TLN1 Talin 1 in Chlorocebus sabaeus

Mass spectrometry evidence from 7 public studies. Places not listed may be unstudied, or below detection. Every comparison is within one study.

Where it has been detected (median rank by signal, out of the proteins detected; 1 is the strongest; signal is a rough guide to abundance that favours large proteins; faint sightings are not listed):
• Vero E6 cells — no. 48 of 5100 (2 studies, 47 to 49)
• Vero E6 cells (Chlorocebus sabaeus with Severe acute respiratory syndrome coronavirus 2) — no. 89 of 2900 (6 studies, 48 to 120)
• COS-7 cells — no. 250 of 7900 (1 study)